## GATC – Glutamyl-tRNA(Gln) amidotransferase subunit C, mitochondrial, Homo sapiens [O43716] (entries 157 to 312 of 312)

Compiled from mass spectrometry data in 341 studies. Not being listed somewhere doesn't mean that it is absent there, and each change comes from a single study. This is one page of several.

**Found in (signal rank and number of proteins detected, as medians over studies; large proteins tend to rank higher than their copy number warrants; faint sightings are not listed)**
- KMS-34 cells  rank 3200 of 4700 (1 study)
- K562 cells  rank 4000 of 7000 (9 studies, middle half 3100 to 4600)
- induced neurons  rank 3900 of 6700 (2 studies, 3800 to 4100)
- OCI-Ly1 cells  rank 4300 of 7900 (1 study)
- induced hepatocytes  rank 3700 of 5900 (1 study)
- UM-UC-3 cells  rank 3500 of 5200 (1 study)
- fibroblasts (Homo sapiens with Human betaherpesvirus 5)  rank 4000 of 6900 (1 study)
- differentiated neural progenitor cells  rank 3800 of 5900 (1 study)
- SK-MEL-2 cells  rank 4000 of 6600 (1 study)
- AsPC-1 cells  rank 4000 of 6700 (1 study)
- colorectal tumor  rank 4400 of 8000 (2 studies, 4000 to 4800)
- AML cells  rank 3800 of 6000 (1 study)
- colorectal cancer organoids  rank 3900 of 6200 (1 study)
- EBC-1 cells  rank 4200 of 7100 (1 study)
- HT-29 cells  rank 4700 of 9100 (3 studies, 4400 to 6200)
- medulloblastoma  rank 4500 of 8200 (1 study)
- CaOV3 cells  rank 3500 of 5000 (1 study)
- MIA PaCa-2 cells  rank 3900 of 6100 (2 studies, 3800 to 3900)
- medulloblastoma tumor  rank 4500 of 8300 (1 study)
- T-REx-293 cells  rank 4700 of 8900 (1 study)
- SU.86.86 cells  rank 4500 of 7900 (1 study)
- MDA-MB-231-LM2 cells  rank 3800 of 5600 (1 study)
- Calu-3 cells (Homo sapiens with Severe acute respiratory syndrome coronavirus 2)  rank 4400 of 7400 (3 studies, 4000 to 5200)
- A549 cells (Homo sapiens with Influenza A virus)  rank 4300 of 7100 (4 studies, 1100 to 5300)
- LS180 cells  rank 5300 of 11000 (1 study)
- HFFF-TERT fibroblasts (Homo sapiens with Vaccinia virus)  rank 3900 of 5800 (1 study)
- myocardium  rank 4000 of 6000 (1 study)
- iPSC-derived microglia  rank 4100 of 6500 (1 study)
- 1321N1 cells  rank 5400 of 11000 (1 study)
- MDA-MB-231 cells  rank 4400 of 7400 (4 studies, 1900 to 6500)
- HT-1080 cells  rank 4700 of 8200 (1 study)
- neural progenitor cells  rank 4300 of 6700 (2 studies, 3300 to 5200)
- Huh7 cells (Homo sapiens with Severe acute respiratory syndrome coronavirus 2)  rank 4500 of 7600 (1 study)
- HFFF-TERT fibroblasts  rank 3900 of 5700 (1 study)
- KYSE-270 cells  rank 4800 of 8300 (1 study)
- aortic endothelial cells  rank 4900 of 8600 (1 study)
- U1 cells (Homo sapiens with Human immunodeficiency virus 1)  rank 4300 of 6400 (1 study)
- BT-549 cells  rank 4600 of 7500 (1 study)
- HFFF-TERT fibroblasts (Homo sapiens with Human betaherpesvirus 5)  rank 4500 of 7000 (2 studies, 4300 to 4700)
- lung adenocarcinoma cells  rank 4500 of 7100 (2 studies, 3200 to 5900)
- HPAC cells  rank 4200 of 6100 (1 study)
- OVCAR-8 cells  rank 4200 of 6000 (1 study)
- BE(2)-C cells  rank 4600 of 7400 (1 study)
- glioblastoma  rank 4300 of 6400 (3 studies, 1900 to 4500)
- 293T cells  rank 4700 of 7600 (1 study)
- SH-SY5Y cells  rank 5000 of 8400 (6 studies, 1700 to 5500)
- TEX cells  rank 4500 of 6800 (1 study)
- pancreatic neuroendocrine neoplasm  rank 4600 of 7000 (1 study)
- MV4-11 cells  rank 4700 of 7400 (3 studies, 4100 to 5200)
- HFFF-TERT fibroblasts (Homo sapiens with human cytomegalovirus)  rank 4700 of 7300 (1 study)
- Caco-2 cells  rank 4700 of 7400 (1 study)
- LS1034 cells  rank 4900 of 7900 (1 study)
- organotypic epidermis  rank 4600 of 6700 (1 study)
- GP2d cells  rank 4600 of 6700 (1 study)
- LP-1 cells  rank 5000 of 8100 (1 study)
- pericytes (Homo sapiens with Severe acute respiratory syndrome coronavirus 2)  rank 4500 of 6500 (1 study)
- 293T cells (Homo sapiens with Severe acute respiratory syndrome coronavirus 2)  rank 4900 of 7600 (1 study)
- HUVEC  rank 4900 of 7500 (2 studies, 4400 to 5400)
- THP-1 macrophages (Homo sapiens with Vaccinia virus)  rank 4800 of 7200 (1 study)
- embryoid bodies  rank 5400 of 9000 (1 study)
- cardiac endothelial cells  rank 5300 of 8400 (1 study)
- lung endothelial cells  rank 5300 of 8500 (1 study)
- brain endothelial cells  rank 5400 of 8500 (1 study)
- T24 cells  rank 5100 of 7700 (2 studies, 4000 to 6300)
- kidney endothelial cells  rank 5400 of 8500 (1 study)
- NCI-H2030 cells  rank 5300 of 7900 (1 study)
- liver endothelial cells  rank 5500 of 8400 (1 study)
- BLM cells  rank 5300 of 7700 (1 study)
- SK-MEL-28 cells  rank 6300 of 11000 (1 study)
- ovarian tumor  rank 5800 of 8900 (1 study)
- TT cells  rank 5500 of 8100 (1 study)
- foreskin fibroblasts  rank 5800 of 9000 (1 study)
- lentoid bodies  rank 5800 of 8700 (1 study)
- blood outgrowth endothelial cells  rank 5800 of 8300 (1 study)
- Merkel cell carcinoma xenograft tumor (Homo sapiens with Mus musculus)  rank 7300 of 11000 (1 study)

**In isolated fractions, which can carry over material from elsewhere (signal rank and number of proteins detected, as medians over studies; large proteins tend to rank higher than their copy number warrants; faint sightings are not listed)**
- fibroblasts, mitochondria-enriched membranes  rank 550 of 3100 (1 study)
- HEK293T cells, mitochondria  rank 540 of 2700 (2 studies, 520 to 570)
- U2OS cells, mitochondria-enriched membranes  rank 700 of 3900 (1 study)
- K562 cells, mitochondria soluble fraction  rank 540 of 2200 (1 study)
- HEK293 cells, mitochondria  rank 990 of 5600 (2 studies, 880 to 1100)
- HEK293 cells, nucleoplasm  rank 820 of 3400 (1 study)
- U2OS cells, mitochondrial membranes  rank 1100 of 3600 (1 study)
- MDA-MB-231 cells, membranes  rank 1300 of 4300 (1 study)

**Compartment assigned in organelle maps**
- mitochondrion  Flp-In 293 cells, MRC-5 cells, fibroblasts, U2OS cells, HEK293 cells, THP-1 cells, A549 cells

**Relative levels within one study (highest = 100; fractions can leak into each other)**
- bone cancer cell lines 100, autonomic ganglia cancer cell lines 83, upper aerodigestive tract cancer cell lines 78, prostate cancer cell lines 74, down to thyroid cancer cells 34
- embryonic stem cells 100, embryoid bodies 57, foreskin fibroblasts 53
- SK-MEL-3 cells 100, RPMI-7951 cells 74, SK-MEL-1 cells 68, G-361 cells 64, down to A375 cells 38
- PANC-1 cells 100, AsPC-1 cells 68, MIA PaCa-2 cells 62, HPAC cells 52, down to Panc 10.05 cells 3
- HLE cells 100, PH5CM-LTb1 cells 84, PH5CH-LTm cells 83, Hep3B cells 66, down to HLF cells 13
- GIN8 cells 100, GIN28 cells 52
- JHOC-5 cells 100, KURAMOCHI cells 66, IGROV1 cells 66, ES-2 cells 43, down to NIH:OVCAR-3 cells 32
- fractions of MDA-MB-231 cells: motile vesicles 100, blebbisomes 39, large extracellular vesicles 19, small extracellular vesicles 5

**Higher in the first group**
- human A1847 ovarian cancer cells | dBET6-resistant vs parental | 1.6× (n=4)
- cultured human cancer cells | IMT1 (96 h) vs untreated | 1.3× (n=5)
- human HCT116 colorectal cancer cells | CSC-enriched spheroids in serum-free 3D culture vs adherent parental cells in serum-containing medium | 7.1× (n=3)
- human IMR-32 neuroblastoma cells stably transduced with shRNA lentivirus | PHLDA1 silencing vs control shRNA | 2.2× (n=5)
- human induced pluripotent stem cells 201B7 vs human dermal fibroblasts HDF1388 in culture | iPSC 201B7 vs parental dermal fibroblasts | 2× (n=3)
- human iPSC-derived (KOLF2.1J) neurons differentiated for 21 days | HSV-1 (MOI 0.1, 5 days) vs mock infection | 1.9× (n=3)
- human iPSC-derived (KOLF2.1J) neurons differentiated for 21 days | HSV-1 (MOI 1, 5 days) vs mock infection | 1.6× (n=3)
- human ReNcell neural stem cells differentiated into neurons | day 18 vs day 0 of neuronal induction, 3D culture | 1.5× (n=2)
- human SH-SY5Y neuroblastoma cells | differentiated vs undifferentiated, wild type | 1.5× (n=3)

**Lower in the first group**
- human Calu-3 cells | SARS-CoV-2 infection (24 h) vs mock | 1.3× (n=3)
- human cerebral organoids derived from stem cells | day 43 vs day 0 of differentiation | 1.6× (n=4)
- human cerebral organoids derived from stem cells | day 70 vs day 0 of differentiation | 1.7× (n=4)
- human cerebral organoids derived from stem cells | day 120 vs day 0 of differentiation | 1.9× (n=4)
- human colon cancer epithelial cells in culture | PCM554 vs control | 1.5× (n=3)
- colon mucosa from surgical resections of humans | inflamed Crohn's disease vs non-IBD control | 3.5× (n=8)
- colorectal adenocarcinoma tissue of colorectal cancer patients vs colonic mucosa of colorectal cancer patients | colorectal adenocarcinoma vs matched benign colonic mucosa | 2.6× (n=15)
- 10-week cortical organoids differentiated from human induced pluripotent stem cells vs human induced pluripotent stem cells (UCLiOO017-A-1 line) | cortical organoids (IDMA medium) vs undifferentiated iPSCs | 2.6× (n=3)
- cultured human cells (FamC set) | Torin vs DMSO | 1.4× (n=4)
- human neural stem cells differentiated in culture for 14 days vs human neural stem cells in culture | 14 days of differentiation (PBS) vs undifferentiated | 1.6× (n=3)
- human DU145 prostate cancer cells | GC7 vs untreated | 3.8× (n=3)
- embryoid bodies differentiated from human hi12 iPSCs vs human hi12 induced pluripotent stem cells | embryoid bodies vs iPSCs | 1.4× (n=3)
- embryoid bodies differentiated from human H9 embryonic stem cells vs human H9 embryonic stem cells | embryoid body differentiation vs undifferentiated stem cells | 1.4× (n=3)
- embryoid bodies differentiated from human HS980 embryonic stem cells vs human HS980 embryonic stem cells | embryoid body differentiation vs undifferentiated stem cells | 1.8× (n=3)
- frontal cortex tissue homogenates from human donors | Alzheimer's disease (Braak 4-6) vs non-demented controls (Braak 0-3) | 1.7× (n=30)
- frontal cortex tissue homogenates from human donors | cerebral amyloid angiopathy vs non-demented controls (Braak 0-3) | 2.1× (n=5)
- human gingival fibroblasts cultured in vitro | HSV-1 infection 36 h vs 0 h | 1.7× (n=3)
- human gingival fibroblasts cultured in vitro | HSV-1 infection 48 h vs 0 h | 1.6× (n=3)
- human gingival fibroblasts cultured in vitro | HSV-1 infection 72 h vs 0 h | 1.7× (n=3)
- human HEK293 cells | COX6B1 knockout vs wild type | 1.7× (n=3)
- human HEK293T cells | MG132 vs DMSO in complete medium | 1.8× (n=4)
- human HEK293T cells | MG132 vs DMSO in cysteine-free medium | 2.2× (n=4)
- human HEK293T cells | MLN4924 vs DMSO in cysteine-free medium | 1.5× (n=4)
- hepatic progenitor cells (day 9 of differentiation) derived from human embryonic stem cells | HNF4A SUMO consensus motif mutant (K365R, D367A) vs wild type, at day 9 | quantified only in Day 9 WT (n=4)
- induced hepatocytes differentiated from human iPSCs in culture vs human induced pluripotent stem cells | induced hepatocytes vs iPSCs, both control | 2× (n=5)
- H9 human embryonic stem cells differentiating into induced neurons by NGN2 induction | day 12 vs day 0 of neuronal differentiation | 1.5× (n=2)
- day-12 induced neurons derived from human H9 embryonic stem cells | FAM134A/B/C triple knockout vs wild type | 1.4× (n=3)
- day-12 induced neurons derived from human H9 embryonic stem cells | FAM134A/B/C, TEX264 and CCPG1 quintuple knockout vs wild type | 1.5× (n=3)
- day-12 induced neurons derived from human H9 embryonic stem cells | ATG12 knockout vs wild type | 1.4× (n=3)
- human iPSC-derived cells carrying doxycycline-inducible NGN2, cultured feeder-free | day 7 of neuronal induction vs undifferentiated iPSCs | 1.6× (n=3)
- human iPSC-derived cells carrying doxycycline-inducible NGN2, cultured feeder-free | day 14 of neuronal induction vs undifferentiated iPSCs | 1.9× (n=3)
- human iPSC-derived macrophages (KOLF2 line) differentiated in culture | LPS (24 h) vs unstimulated | 2.2× (n=3)
- human Ff-I01 iPSCs differentiated into hepatocyte-like cells in 2D culture | day 4 of differentiation vs day 0 iPSCs | 1.7× (n=2)
- human Ff-I01 iPSCs differentiated into hepatocyte-like cells in 2D culture | day 9 of differentiation vs day 0 iPSCs | 1.7× (n=3)
- human Ff-I01 iPSCs differentiated into hepatocyte-like cells in 2D culture | day 11 of differentiation vs day 0 iPSCs | 1.9× (n=3)
- human Ff-I01 iPSCs differentiated into hepatocyte-like cells in 2D culture | day 13 of differentiation vs day 0 iPSCs | 1.4× (n=3)
- human LNCaP prostate cancer cells vs human RWPE-1 benign prostate epithelial cells | LNCaP prostate cancer cells vs benign RWPE-1 cells, both in MEM | 1.6× (n=3)
- human LX-2 hepatic stellate cell line lysates | TGF-β1 vs untreated | 2.2× (n=6)
- human MCF7 breast cancer cells | long-term estrogen-deprived (LTED) cells in their own estrogen-free medium vs parental cells in normal medium | 1.6× (n=3)
- human MDA-MB-231 breast cancer cells | palbociclib (7 days) vs DMSO, in serum-containing medium | 1.4× (n=2)
- human PaTu-8902 pancreatic cancer cells | 500 nM brequinar (7 days) vs DMSO | 1.3× (n=3)
- human PaTu-8902 pancreatic cancer cells | 5 uM brequinar (7 days) vs DMSO | 1.5× (n=3)
- human PC3 prostate cancer cells vs human RWPE-1 benign prostate epithelial cells | PC3 prostate cancer cells vs benign RWPE-1 cells, both in MEM | 2.3× (n=3)
- human PC3 cells | compound T (48 h) vs DMSO | 2.1× (n=3)
- human ReNcell neural stem cells differentiated into neurons | day 3 vs day 0 of neuronal induction, 2D culture | 1.4× (n=2)
- human WI-38 fibroblast cells | aging vs control | 1.6×

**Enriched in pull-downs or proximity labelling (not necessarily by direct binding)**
- GFP-Trap pull-downs from nuclear-enriched extracts of human HEK293 Flp-In T-REx cells | eGFP-FAN1 pull-down vs parental cells without GFP-FAN1 | quantified only in eGFP-FAN1 bait (n=4)
- antibody-guided proximity-labeling pull-downs from human HEK293T cells | anti-SSBP1 antibody vs control IgG | quantified only in SSBP1 antibody (n=3)

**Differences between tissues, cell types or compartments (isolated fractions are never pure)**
- Homo sapiens | foreskin fibroblasts vs H9 embryonic stem cells | 1.6× lower (n=3)
- Homo sapiens | foreskin fibroblasts vs HS980 embryonic stem cells | 1.9× lower (n=3)
- Homo sapiens | HepG2 cells vs PH5CH hepatocytes | 2.3× lower (n=3)
- Homo sapiens | KURAMOCHI vs OVSAHO cells | 1.8× higher (n=6)
- Homo sapiens | KURAMOCHI vs NIHOVCAR3 cells | 2.1× higher (n=6)
- Homo sapiens | KURAMOCHI vs CAOV3 cells | 1.7× higher (n=6)
- extracellular vesicles from human MDA-MB-231 breast cancer cells | MoVes vs small EVs | 21× higher (n=3)